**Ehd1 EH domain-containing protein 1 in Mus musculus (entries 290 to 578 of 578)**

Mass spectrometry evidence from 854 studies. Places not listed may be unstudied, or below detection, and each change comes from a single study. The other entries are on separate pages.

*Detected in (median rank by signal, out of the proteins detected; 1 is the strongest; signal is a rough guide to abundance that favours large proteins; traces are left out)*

• fetal liver HSPCs: #1400 of 3800 (1 study)
• EpH4 cells: #990 of 1800 (1 study)
• back skin dermis: #1000 of 1900 (1 study)
• granulosa cells: #1400 of 3200 (1 study)
• reprogrammed hepatocytes: #1500 of 3800 (1 study)
• bone marrow inflammatory monocytes: #2000 of 6700 (1 study)
• primary hepatocytes: #1700 of 4900 (2 studies, 1600 to 1800)
• oocytes: #1500 of 3700 (5 studies, 950 to 2500)
• cerebrospinal fluid: #1300 of 2800 (1 study)
• ear dermis: #1100 of 2000 (1 study)
• cortical thymic epithelial cells: #1400 of 2900 (1 study)
• olfactory bulb: #1600 of 3600 (3 studies, 1500 to 1700)
• morula: #1700 of 4300 (2 studies, 1700 to 1800)
• cerebral microvessels: #1300 of 2300 (1 study)
• skeletal muscle fibers: #1100 of 1800 (1 study)
• full-grown oocytes: #1700 of 3800 (2 studies, 1600 to 1700)
• hepatocytes: #2000 of 5300 (4 studies, 1200 to 2400)
• 8-cell embryo: #1800 of 3900 (2 studies, 1500 to 2100)
• midbrain: #2100 of 5100 (1 study)
• sperm: #2100 of 4600 (2 studies, 2000 to 2300)
• Paneth cells (Mus musculus with Salmonella enterica): #2100 of 4600 (1 study)
• neural retina: #2600 of 6200 (2 studies, 1900 to 3300)
• T cells: #2700 of 6800 (2 studies, 1600 to 3800)
• bone marrow monocytes: #2100 of 4100 (1 study)
• retina: #2200 of 4600 (8 studies, middle half 2000 to 2600)
• Paneth cells: #2200 of 4600 (1 study)
• cortical GFP-negative cells: #2100 of 3900 (2 studies, 1700 to 2500)
• late 1-cell embryo: #2500 of 5200 (2 studies, 2300 to 2700)
• MII oocytes: #2500 of 5200 (2 studies, 2400 to 2700)
• late 2-cell embryo: #2500 of 5200 (2 studies, 2400 to 2600)
• forebrain excitatory neurons: #2400 of 4700 (1 study)
• mast cells: #3100 of 6600 (1 study)
• inhibitory forebrain neurons: #2500 of 3800 (1 study)
• activated splenocytes: #3000 of 5000 (1 study)
• mammary xenograft tumor (Homo sapiens with Mus musculus): #4300 of 8100 (1 study)

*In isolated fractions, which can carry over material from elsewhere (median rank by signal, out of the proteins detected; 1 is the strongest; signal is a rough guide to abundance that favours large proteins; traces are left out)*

• dermal microvascular endothelial cells, extracellular vesicles: #29 of 3300 (1 study)
• HCA1 hepatocellular carcinoma cells, extracellular vesicles: #12 of 560 (1 study)
• cytotoxic T cells, extracellular vesicles: #20 of 1500 (1 study)
• 4T1 cells, small extracellular vesicles: #44 of 3300 (2 studies, 29 to 58)
• lung, nuclear extract: #66 of 7400 (1 study)
• 4T1 cells, microvesicles: #21 of 460 (1 study)
• spleen, integral membranes: #47 of 2200 (1 study)
• lung, integral membranes: #51 of 2200 (1 study)
• T-cell blasts, exosomes: #88 of 3100 (1 study)
• 4T1 cells, extracellular vesicles: #56 of 1100 (1 study)
• 4T1 cells, big extracellular vesicles: #43 of 620 (1 study)
• lung, soluble fraction: #79 of 1900 (1 study)
• C2C12 cells, extracellular vesicles: #44 of 540 (1 study)
• TKE2 cells, extracellular vesicles: #66 of 1200 (1 study)
• kidney, nuclear extract: #170 of 7200 (1 study)
• T-cell blasts, T-cell immunological synaptosomes: #120 of 3300 (1 study)
• RAW264.7 cells, phagosomes: #110 of 2800 (1 study)
• primary myoblasts, cytoplasm: #130 of 3800 (1 study)
• intestine, integral membranes: #100 of 1900 (1 study)
• blood serum, extracellular vesicles (Mus musculus with Leishmania infantum): #42 of 280 (1 study)
• brain endothelial cells, extracellular vesicles: #180 of 4900 (1 study)
• MC3T3-E1 osteoblasts, extracellular vesicles: #68 of 650 (1 study)
• lung, insoluble fraction: #120 of 2000 (1 study)
• Melan-A cells, extracellular vesicles: #79 of 830 (1 study)
• K7M2 cells, extracellular vesicles: #80 of 700 (1 study)
• RAW264.7 osteoclast-like cells, extracellular vesicles: #75 of 610 (1 study)
• bone marrow-derived dendritic cells, phagosomes: #150 of 2300 (1 study)
• heart, integral membranes: #100 of 1100 (1 study)
• MH-S cells, extracellular vesicles: #210 of 4300 (1 study)
• cultured cancer cell lines, extracellular vesicles: #130 of 1400 (1 study)
• B16-F1R2 cells, extracellular vesicles: #150 of 1500 (1 study)
• embryonic fibroblasts, membranes: #250 of 3700 (1 study)
• brain, myelin: #170 of 1600 (1 study)
• 67NR cells, extracellular vesicles: #96 of 510 (1 study)
• B16-F10 cells, extracellular vesicles: #170 of 1400 (2 studies, 120 to 220)
• gonadal white adipocytes, culture medium: #370 of 6900 (1 study)
• B16-F1 cells, extracellular vesicles: #180 of 1500 (1 study)
• bone marrow-derived macrophages, extracellular vesicles: #130 of 830 (1 study)
• kidney, integral membranes: #200 of 1700 (1 study)
• heart left ventricle, soluble fraction: #300 of 3800 (1 study)
• SCLC cells, extracellular vesicles: #230 of 2300 (1 study)
• striatum, synaptosomes: #430 of 7800 (1 study)
• C2C12 cells, cytoplasm: #410 of 6900 (1 study)
• brain, synaptic vesicles: #280 of 3100 (1 study)
• brain and spinal cord, myelin: #340 of 4400 (1 study)
• blood plasma, extracellular vesicles: #170 of 1100 (2 studies, 140 to 200)
• mouse embryonic fibroblasts, extracellular vesicles: #110 of 380 (1 study)
• bone marrow neutrophils, neutrophil extracellular traps: #400 of 4600 (1 study)
• MC3T3-E1 cells, matrix vesicles: #240 of 1600 (1 study)
• brown adipose tissue, mitochondria: #320 of 2700 (2 studies, 150 to 480)
• cortical neuron neurites, neurites: #410 of 4500 (1 study)
• urinary bladder, integral membranes: #270 of 1800 (1 study)
• lung, extracellular vesicles: #320 of 2600 (1 study)
• tail tendon, soluble fraction: #330 of 2600 (1 study)
• brain endothelial cells, culture medium: #300 of 2000 (1 study)
• bone marrow neutrophils, neutrophil extracellular traps (Mus musculus with SFTS virus): #430 of 4200 (1 study)
• brain microvessels, microvascular fragments: #640 of 9100 (1 study)
• cerebral cortex, synaptoneurosomes: #690 of 8600 (1 study)
• liver, nuclear extract: #610 of 6500 (1 study)
• heart, membranes: #460 of 3800 (2 studies, 240 to 690)
• embryonic stem cells, cytosol: #440 of 3300 (1 study)
• skeletal muscle, integral membranes: #250 of 1100 (1 study)
• small intestinal epithelial cells, cytosol: #540 of 4900 (1 study)
• bone marrow-derived macrophages, phagosomes: #360 of 2100 (1 study)
• embryonic stem cells, nuclear extract: #450 of 3200 (2 studies, 350 to 550)
• MIN6 cells, extracellular vesicles: #260 of 1100 (1 study)
• iKras PDAC cells, OOPS organic phase: #420 of 2600 (1 study)
• C2C12 myotubes, culture medium: #300 of 1200 (1 study)
• bone marrow, membranes: #790 of 8500 (1 study)
• adipocytes, extracellular vesicles: #360 of 1800 (1 study)
• hippocampus, cytosol: #770 of 7800 (1 study)
• heart, mitochondria: #380 of 1900 (4 studies, 240 to 680)
• kidney, extracted fraction: #420 of 2300 (1 study)
• bone marrow, cytoplasm: #780 of 7300 (1 study)
• placenta, extracellular vesicles: #330 of 1200 (1 study)
• astrocytes, culture medium: #560 of 3400 (1 study)
• heart, decellularized extracellular matrix: #510 of 2600 (1 study)
• 9091 pancreatic cancer cells, culture medium: #530 of 2700 (1 study)
• hepatic stellate cells, cytosol: #570 of 3100 (1 study)
• small intestinal epithelial cells, membranes: #820 of 6400 (1 study)
• embryonic stem cells, nucleus: #790 of 5400 (2 studies, 590 to 980)
• brown adipocytes, mitochondria: #610 of 3200 (1 study)
• stem cells, chromatin: #710 of 4300 (1 study)
• iKras PDAC cells, RNA-bound proteins (OOPS interface): #570 of 2600 (1 study)
• liver, cytoplasm: #920 of 6600 (1 study)
• brain, membranes: #710 of 3900 (3 studies, 340 to 780)
• liver, post-nuclear supernatant: #700 of 3800 (1 study)
• MC38 cells, culture medium: #480 of 1800 (1 study)
• GT1-7 cells, light organelle pellet: #680 of 3500 (1 study)
• spinal cord, insoluble fraction: #730 of 3800 (1 study)
• gastrocnemius muscle, soluble fraction: #780 of 4300 (1 study)
• hippocampus, synaptosomes: #770 of 3900 (6 studies, 520 to 1200)
• embryonic stem cells, mitotic chromosomes: #730 of 3100 (1 study)
• cerebellum, synaptic membranes: #730 of 3000 (1 study)
• cortical neuron soma, soma: #1000 of 5800 (1 study)
• cancer-associated fibroblasts, culture medium: #870 of 3400 (1 study)
• cerebral cortex, synaptosomes: #1200 of 6400 (2 studies, 1100 to 1300)
• hepatic stellate cells, membranes: #960 of 3900 (1 study)
• pancreas, soluble fraction: #980 of 4000 (1 study)
• J774 macrophages, light membranes: #880 of 3100 (1 study)
• brain, synaptoneurosomes: #1000 of 4300 (1 study)
• cerebral cortex, cytosol: #1500 of 8200 (1 study)
• frontal cortex, synaptosomes: #930 of 3100 (1 study)
• inferior colliculus, synaptosome-enriched P2 fraction: #1400 of 4700 (1 study)
• C2C12 cells, nucleus: #1600 of 5800 (1 study)
• mesothelial cells, membranes: #1700 of 6000 (1 study)
• embryonic stem cells, chromatin: #2400 of 7900 (1 study)

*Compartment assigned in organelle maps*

• cytoplasm: liver

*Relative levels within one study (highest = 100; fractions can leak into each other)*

• glomerular endothelial cells 100, podocytes 40, mesangial cells 22
• kidney 100, brain 58, liver 57
• intestinal villus 100, intestinal smooth muscle 63, intestinal crypt (Paneth cell-enriched) 14
• lung 100, spleen 46, kidney 26, thymus 23
• blastocyst 100, morula 42, 8-cell embryo 29, MII oocytes 21, down to late 2-cell embryo 20
• tendon 100, muscle-tendon junction 36, skeletal muscle 27
• cultured microglia 100, BV-2 cells 51, microglia 7
• kidney 100, brain 53, liver 49
• lung 100, gonadal adipose tissue 79, subcutaneous white adipose tissue 52, kidney 32, down to skeletal muscle 10
• fractions of neural stem cells: whole 100, cytosol 84, nucleus 36
• cerebellum 100, septum 46, hippocampus 45, striatum 36, down to olfactory bulb 31
• fractions of 4T1 cells: small extracellular vesicles 100, large extracellular vesicles 20, blebbisomes 15, motile vesicles 12, down to 2800 g pellet 9

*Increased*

• Myc knockout vs control [splenic follicular B cells from mice, sorted and activated in culture with anti-IgM and IL-4 for 24 h]: 1.5x (n=3)
• activated vs naive [primary B cells from mouse lymph nodes]: 2.1x (n=3)
• anti-IgM (40 h) vs naive [B cells purified from lymph nodes of adult C57BL/6 mice]: 1.6x (n=3)
• blastocyst vs full-grown oocyte [blastocysts from C57BL/6J female x PWK/PhJ male mice, cultured in vitro from 8-cell embryos vs full-grown oocytes of C57BL/6J female mice]: 12x (n=2)
• Compound 27 Elovl1 inhibitor (5 days) vs vehicle [cytoplasmic fraction of bone marrow cells from INR leukemic mice co-cultured with bone marrow endothelial cells]: 1.8x (n=3)
• Compound 27 Elovl1 inhibitor (7 days) vs vehicle [membrane fraction of bone marrow cells from INR leukemic mice co-cultured with bone marrow endothelial cells]: 1.7x (n=3)
• LPS (24 h) vs untreated, wild type [bone marrow-derived macrophages from mice]: 1.7x (n=3)
• LPS (48 h) vs untreated, wild type [bone marrow-derived macrophages from mice]: 2.2x (n=3)
• M1 polarisation vs M0, wild-type macrophages [conditioned medium (secretome) of cultured wild-type mouse bone marrow-derived macrophages]: 1.8x (n=4)
• M1 polarisation vs M0, c-Rel knockout macrophages [conditioned medium (secretome) of cultured c-Rel knockout mouse bone marrow-derived macrophages]: 1.6x (n=4)
• LPS (10 ng/ml, 24 h) vs untreated [bone marrow-derived macrophages differentiated in vitro with M-CSF from C57BL/6J mice]: 1.7x (n=4)
• PGN4.9 nanoadjuvant vs no nanoadjuvant, in IL-4-polarised macrophages [bone marrow-derived macrophages from C57BL/6 mice differentiated in culture with M-CSF]: 2.3x (n=3)
• leukemia with heterozygous mutant IL7R vs control pro/pre-B cells [sorted CD45-intermediate B220-intermediate IgM-negative pro- and pre-B cell precursors from bone marrow of mice]: 1.6x (n=3)
• LPS (48 h) vs unchallenged, wild type mice [bronchoalveolar lavage fluid of mice]: 2.3x
• LPS (48 h) vs unchallenged, mannose receptor knockout mice [bronchoalveolar lavage fluid of mice]: 1.9x
• germline Ucp1 knockout vs wild type [brown adipose tissue of adult mice]: 1.3x (n=8)
• high-fat diet vs normal chow diet [interscapular brown adipose tissue of mice]: 1.3x (n=4)
• CD3/CD28 activation for 24 h vs non-stimulated, empty vector [primary CD4+ T cells from mice transduced with an empty vector]: 1.9x (n=4)
• CD3/CD28 activation for 48 h vs non-stimulated, empty vector [primary CD4+ T cells from mice transduced with an empty vector]: 1.6x (n=4)
• C. rodentium-attached vs non-attached cells, wild-type infection at 6 dpi [EpCAM+ colonic epithelial cells sorted from distal colon of C57BL/6 mice]: 1.6x (n=3)
• C. rodentium-attached vs non-attached cells, CRM12 infection at 6 dpi [EpCAM+ colonic epithelial cells sorted from distal colon of C57BL/6 mice]: 1.4x (n=3)
• day 4 neutrophils vs day 0 progenitors, control cells [neutrophils differentiated from mouse Hoxb8 cells for 4 days vs mouse Hoxb8 cell-derived progenitors, before differentiation]: 3.7x (n=3)
• LPS (24 h) vs untreated, in wild type cells [immortalized adult-derived mouse microglial (IMG) cells]: 6.1x (n=3)
• LPS (24 h) vs untreated, in Kdm5b knockout cells [immortalized adult-derived mouse microglial (IMG) cells]: 5.8x (n=3)
• LPS (6 h) vs untreated [immortalised bone marrow-derived macrophages (iBMDM) from mice, control sgRNA]: 1.7x (n=4)
• LPS (12 h) vs untreated [immortalised bone marrow-derived macrophages (iBMDM) from mice, control sgRNA]: 2x (n=4)
• Pam3CSK4 (100 ng/mL, 6 h) vs untreated [immortalized bone-marrow-derived macrophages from mice]: 3.1x (n=3)
• extracellular Kdo2-lipid A (1 ng/mL, 24 h) vs untreated [immortalized bone-marrow-derived macrophages from mice]: 3x (n=3)
• transfected Kdo2-lipid A (1 ng/mL, 24 h) vs untreated [immortalized bone-marrow-derived macrophages from mice]: 2.4x (n=3)
• Pam3CSK4 priming then transfected Kdo2-lipid A vs untreated [immortalized bone-marrow-derived macrophages from mice]: 3.7x (n=3)
• Pam3CSK4 priming then transfected lipid IVa vs untreated [immortalized bone-marrow-derived macrophages from mice]: 2.7x (n=3)
• LPS (6 h) vs untreated [immortalized mouse macrophages (wild type)]: 1.7x (n=3)
• LPS (24 h) vs untreated [immortalized mouse macrophages (wild type)]: 2.9x (n=3)
• LPS (6 h) vs untreated, in MARCKS knockout cells [immortalized mouse macrophages with CRISPR MARCKS knockout]: 1.5x (n=3)
• LPS (24 h) vs untreated, in MARCKS knockout cells [immortalized mouse macrophages with CRISPR MARCKS knockout]: 2.3x (n=3)
• differentiated enterocyte-like state (Wnt inhibition with IWP-2) vs crypt-like state (Wnt stimulation with CHIR99021) [mini-gut organoids grown from mouse Lgr5+ intestinal stem cells in Matrigel]: 1.8x (n=3)
• differentiated (Wnt inhibition, IWP-2) vs crypt-like (Wnt stimulation, CHIR99021) [mini-gut organoids grown in Matrigel from mouse Lgr5+ intestinal stem cells]: 1.8x (n=3)
• Mycobacterium tuberculosis infection (MOI 5, 24 h) vs uninfected [J774.2 mouse macrophage cells]: 1.5x (n=3)
• 4 weeks vs 1 week of age [kidney of C57BL/6J mice]: 1.5x (n=10)
• NPLC0393 vs no NPLC0393, both with CCl4 [liver of male C57BL/6 mice]: 1.3x (n=3)
• Neisseria OMVs (50 µg/mL, 24 h) vs PBS [mouse macrophages in culture]: 3.2x (n=3)
• LPS (100 ng/ml, 24 h) vs untrained [macrophages differentiated in culture from mouse Hoxb8 progenitors with M-CSF]: 1.9x (n=4)
• poly(I:C) (10 µg/ml, 24 h) vs untrained [macrophages differentiated in culture from mouse Hoxb8 progenitors with M-CSF]: 1.9x (n=4)
• IgE and IL-33 vs untreated [cultured primary mouse mast cells]: 6.5x (n=4)
• IL-4 and IL-33 vs untreated [cultured primary mouse mast cells]: 4.5x (n=4)
• IgE, IL-4 and IL-33 vs untreated [cultured primary mouse mast cells]: 4.8x (n=4)
• day 21 vs day 7 of osteogenic differentiation [matrix vesicles isolated from extracellular matrix of MC3T3-E1 mouse osteoblast cultures]: 1.5x (n=3)
• 8F mini-oocytes (day 21) vs in vivo fully grown oocytes [oocyte-like cells (mini-oocytes) induced in culture from mouse embryonic stem cells vs fully grown oocytes collected from ovaries of mice]: 4x (n=3)
• monocytic MDSC vs TAM [purified monocytic myeloid-derived suppressor cells differentiated ex vivo from bone marrow of C57BL/6 mice vs ex vivo differentiated bone marrow-derived myeloid cells of C57BL/6 mice cultured in B16F0-MCSF conditioned medium]: 2.2x (n=3)
• CpG vs mock [MutuDC dendritic cell line from mouse]: 4.3x (n=3)
• IFN-γ and LPS (24 h) vs untreated [mouse RAW264.7 macrophage cell line]: 2.1x (n=3, technical repeats)
• LPS vs untreated, in ROSA control knockout cells [RAW264.7-Dox-Cas9 mouse macrophage cells with Cas9 induced by doxycycline]: 3.1x (n=3)
• round spermatids vs late diplotene spermatocytes [sorted male germ cells from mouse testis]: 1.8x (n=3)

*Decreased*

• trametinib plus nintedanib (3 days) vs untreated [secreted proteins in concentrated culture supernatant of mouse 9091 pancreatic cancer cells]: 1.6x (n=3)
• trametinib plus nintedanib (7 days) vs untreated [secreted proteins in concentrated culture supernatant of mouse 9091 pancreatic cancer cells]: 1.5x (n=3)
• high-fat diet vs regular chow diet, 6 months [aorta of Ldlr-deficient mice]: 1.7x (n=4)
• TLR9 ligand added vs none, in wild-type B cells stimulated with anti-IgM and anti-CD40 [splenic CD23+ B cells from mice, purified and stimulated in vitro]: 1.4x (n=4)
• TLR9 ligand added vs none, in Rock1 knockout B cells stimulated with anti-IgM and anti-CD40 [splenic CD23+ B cells from mice, purified and stimulated in vitro]: 1.3x (n=4)
• anti-CD40 + IL-4 (40 h) vs naive [B cells purified from lymph nodes of adult C57BL/6 mice]: 1.7x (n=3)
• chronic inflammation vs control, in CD11b-low precursors [Ly6C-high CD11b-low monocytes (homeostatic osteoclast precursors) sorted from bone marrow of mice]: 2.2x (n=4)
• cold (6 °C) for 24 h vs thermoneutrality (30 °C) [crude mitochondrial fraction from brown adipose tissue of adult mice]: 1.6x (n=3)
• cold (6 °C) for 3 days vs thermoneutrality (30 °C) [crude mitochondrial fraction from brown adipose tissue of adult mice]: 1.8x (n=3)
• Zbed6 knockout vs wild type [C2C12 mouse myoblast cells]: 1.7x
• sorafenib vs DMSO [C2C12 mouse myotubes]: 1.7x (n=3)
• CD3/CD28 stimulation for 48 h vs not stimulated, Foxk1 knockout [CD8+ T cells from wild-type mice]: 1.8x (n=4)
• DSS colitis day 10 vs healthy [decellularized extracellular matrix of colon from mice]: 1.7x (n=5)
• wild-type C. rodentium-attached cells (6 dpi) vs uninfected [EpCAM+ colonic epithelial cells sorted from distal colon of C57BL/6 mice]: 1.6x (n=3)
• CRM12 C. rodentium-attached cells (6 dpi) vs uninfected [EpCAM+ colonic epithelial cells sorted from distal colon of C57BL/6 mice]: 1.6x (n=3)
• CYLD-deficient vs wild-type, day 4 of reprogramming [mouse embryonic fibroblasts and early iPSC colonies during reprogramming with Yamanaka factors]: 1.6x (n=3)
• CHIR99021 only (PD0325901 withdrawn) for 3 days vs 2iL [mouse E14Tg2a embryonic stem cells]: 1.5x (n=3)
• mTOR inhibitor (48 h) vs untreated [mouse E14 embryonic stem cells]: 1.6x (n=3)
• epiblast-like cells (48 h differentiation) vs naive embryonic stem cells, both wild type [epiblast-like cells differentiated for 48 h from mouse J1 embryonic stem cells vs naive mouse J1 embryonic stem cells cultured in 2i/LIF]: 1.6x (n=3)
• 8 weeks high-fat diet vs 8 weeks regular chow [epididymal visceral white adipose tissue of mice]: 1.9x (n=5)
• 4 weeks high-fat diet then 4 weeks chow vs 8 weeks regular chow [epididymal visceral white adipose tissue of mice]: 1.8x (n=5)
• 96 h vs 0 h [mouse embryonic stem cell-derived gastruloids]: 1.5x (n=3)
• 120 h vs 0 h [mouse embryonic stem cell-derived gastruloids]: 2x (n=3)
• 48 h vs 0 h [mouse embryonic stem cell-derived gastruloids]: 1.9x (n=3)
• 72 h vs 0 h [mouse embryonic stem cell-derived gastruloids]: 2.5x (n=3)
• medium from Atg7 knockout adipocytes vs medium from wild type adipocytes, both on high-fat diet [medium conditioned for 24 h by gonadal white adipose tissue adipocytes from high-fat-diet-fed mice]: 2.8x (n=4)
• Ssbp1 knockout vs control [ultrapure mitochondria isolated from hearts of 17-week-old mice]: 2.6x (n=5)
• Rbm20 P635L knock-in vs wild type [NP-40 soluble fraction of left ventricles of 14-17 week old mice]: 1.3x (n=6)
• extracellular lipid IVa vs extracellular Kdo2-lipid A (1 ng/mL, 24 h) [immortalized bone-marrow-derived macrophages from mice]: 2.4x (n=3)
• wild-type Citrobacter rodentium infection vs uninfected [intestinal epithelial cells isolated from the colon of mice]: 1.5x (n=2)
• unilateral ureteral obstruction vs sham operation [kidney of adult mice]: 2x (n=5)
• bleomycin-induced fibrosis at day 28 vs healthy day 0 [lung tissue of mice]: 1.8x (n=4)
• bleomycin vs saline, in Vcan heterozygous mice [lung tissue of mice]: 2.6x (n=3)
• bleomycin (21 days) vs PBS, in wild type [lung of adult C57BL/6J mice]: 1.5x (n=3)
• postnatal day 5 vs day 2 [oocytes isolated from mouse ovaries]: 1.5x (n=6)
• postnatal day 15 vs day 10 [oocytes isolated from mouse ovaries]: 1.9x (n=6)

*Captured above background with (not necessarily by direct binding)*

• light irradiation (50 mA) vs 0 mA [biotin-labeled proteins enriched from mouse cerebellum after in vivo photo-proximity labeling with GRID2 nanobody Nb381-DBF and labeling reagent 2]: 2.2x (n=2)
• Anxa1-Cre APEX2 pull-down vs Cre-negative control, Lrrk2 G2019S vehicle [streptavidin pull-downs of APEX2-biotinylated proteins from the striatum of adult mice with Anxa1-Cre-targeted dopamine axons]: quantified only in G2019S vehicle (n=3)

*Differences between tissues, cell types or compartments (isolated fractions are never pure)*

• MoVes vs small EVs [extracellular vesicles from mouse 4T1 breast cancer cells]: 7.2x lower (n=3)
• MoVes vs large EVs [extracellular vesicles from mouse 4T1 breast cancer cells]: 1.9x lower (n=3)
• FnBPA5-positive vs FnBPA5-negative regions [Salmonella-infected cecal mucosa of adult C57BL/6 mice, laser-capture microdissected, day 3 after infection]: 4.8x higher (n=4)
• cerebellum vs hippocampus, males [Mus musculus synaptic membranes]: 3.4x higher (n=4)
• cerebellum vs frontal cortex [Mus musculus]: 2.9x higher (n=8)
• cTECs vs mTECs [Mus musculus]: 1.7x lower (n=3)
• BFP-positive vs reporter-negative cells [FACS-sorted cells from mouse embryonic stem cell-derived gastruloids]: 1.9x higher (n=3)
• RFP-positive vs reporter-negative cells [FACS-sorted cells from mouse embryonic stem cell-derived gastruloids]: 1.8x higher (n=3)
• hippocampus vs cerebral cortex [Mus musculus]: 1.8x higher (n=16)
• crypt region (Paneth cell-enriched) vs villi [laser-capture microdissected regions of mouse small intestine]: 6.9x lower (n=3)
• villi vs crypts, both pair-fed [Mus musculus]: 2x higher (n=7)
• kidney vs brain [Mus musculus]: 1.7x higher (n=2)
• kidney vs brain [Mus musculus]: 1.9x higher (n=2)
• kidney vs liver, ZT4 [Mus musculus nuclear extract]: 3.4x higher (n=3)
• kidney vs liver, ZT7 [Mus musculus nuclear extract]: 2.5x higher (n=3)
• kidney vs liver, ZT10 [Mus musculus nuclear extract]: 2.4x higher (n=3)
• Lgr5-high cells vs Lgr5-low cells [Mus musculus]: 2.2x lower (n=12)
• lung vs kidney [Mus musculus]: 3.3x higher (n=3)
• lung vs liver [Mus musculus membranes]: 12x higher (n=3)
• lung vs liver, ZT7 [Mus musculus nuclear extract]: 7x higher (n=3)
• lung vs liver, ZT10 [Mus musculus nuclear extract]: 7.4x higher (n=3)
• mesangial cells vs endothelial cells [Mus musculus]: 4.4x lower (n=5)
• nucleus vs whole cell input [mouse neural stem cells]: 2.7x lower (n=4)
• nucleus vs cytosol [mouse neural stem cells]: 2.4x lower (n=4)
• sorted mast cells vs total peritoneal exudate cells [Mus musculus]: 3.7x lower (n=6)
• pDC vs cDC2 [Mus musculus]: 1.7x lower (n=4)
• podocytes vs endothelial cells [Mus musculus]: 2.5x lower (n=5)
• TIS vs parental cell lysate [Mus musculus T-cell blasts]: 28x higher (n=3)
• exosomes vs parental cell lysate [Mus musculus T-cell blasts]: 59x higher (n=3)
• TIS vs parental cell lysate [Mus musculus T-cell blasts]: 11x higher (n=3)
• exosomes vs parental cell lysate [Mus musculus T-cell blasts]: 56x higher (n=3)
• CD8+ vs CD4+ T-cell blast lysate [Mus musculus T-cell blasts]: 2.3x higher (n=3)
• tendon vs central muscle [soleus muscle of mice, dissected into parts]: 3.6x higher (n=4)
• tendon vs muscle-tendon junction [soleus muscle of mice, dissected into parts]: 2.6x higher (n=4)
• thymus vs spleen [Mus musculus]: 2.2x lower (n=3)

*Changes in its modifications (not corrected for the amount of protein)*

• S456 phosphorylation (Q9WVK4): insulin stimulation vs no insulin, both untreated [3T3-L1 adipocytes differentiated in culture from fibroblasts]: 1.7x higher (n=4)
• S456 phosphorylation (Q9WVK4): dexamethasone vs untreated, both insulin-stimulated [mouse 3T3-L1 adipocytes differentiated in culture]: 1.8x lower (n=4)
• S456 phosphorylation (Q9WVK4): P301S (PS19) tauopathy model vs wild type [brain (anterior left hemisphere) of mice]: 1.6x lower (n=4)
• S456 phosphorylation (Q9WVK4): etoposide (0.5 µM, 4 h) vs untreated [mouse embryonic stem cells grown in SILAC medium]: 2.3x lower (n=2)
• S456 phosphorylation (Q9WVK4): 450 mOsm/l medium vs 350 mOsm/l control, both at 37 °C [quiescent primary lung fibroblasts from mice, grown to confluence in culture]: 1.4x lower (n=2)
• S456 phosphorylation (Q9WVK4): day 3 vs day 1 after plating, wild-type Erk1 [mouse NIH3T3 cell clones stably expressing human Erk1]: 2.6x lower (n=3)
• Y426 phosphotyrosine (Q9WVK4): Fgfr2 lacking exon 18 vs full-length Fgfr2 [mouse NMuMG mammary epithelial cells stably expressing the indicated construct]: 3.7x higher (n=3)
• Y453 phosphotyrosine (Q9WVK4): Fgfr2 lacking exon 18 vs full-length Fgfr2 [mouse NMuMG mammary epithelial cells stably expressing the indicated construct]: 1.8x higher (n=3)